# petB – Cytochrome b, Burkholderia cenocepacia

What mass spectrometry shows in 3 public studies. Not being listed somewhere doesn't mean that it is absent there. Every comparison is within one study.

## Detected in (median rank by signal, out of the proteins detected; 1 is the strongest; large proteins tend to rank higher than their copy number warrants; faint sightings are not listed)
* cultured cells | #1300 of 2600 (3 studies, 1100 to 2600)

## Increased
* Burkholderia cenocepacia K56-2 whole cells grown in LB; pglL complemented vs pglL deletion: 2.2x (n=5)
* Burkholderia cenocepacia K56-2 cells; fliF deletion vs wild type: 2.5x (n=4)

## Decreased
* Burkholderia cenocepacia K56-2 whole cells grown in LB; pglL deletion vs wild type: 2.6x (n=5)
* Burkholderia cenocepacia K56-2 whole cells grown in LB; OGC deletion vs wild type: 3.1x (n=5)
* Burkholderia cenocepacia K56-2 whole cells grown in LB; pglL and OGC double deletion vs wild type: 2.1x (n=5)